Tc00.1047053507883.109 Malate dehydrogenase in Trypanosoma cruzi

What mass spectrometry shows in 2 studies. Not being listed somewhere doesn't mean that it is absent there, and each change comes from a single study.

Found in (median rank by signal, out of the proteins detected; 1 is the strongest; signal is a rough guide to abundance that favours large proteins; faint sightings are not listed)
  epimastigotes: #15 of 7500 (1 study)
  amastigotes: #28 of 4700 (1 study)
  trypomastigotes: #27 of 3400 (1 study)
  cultured cells: #560 of 1900 (1 study)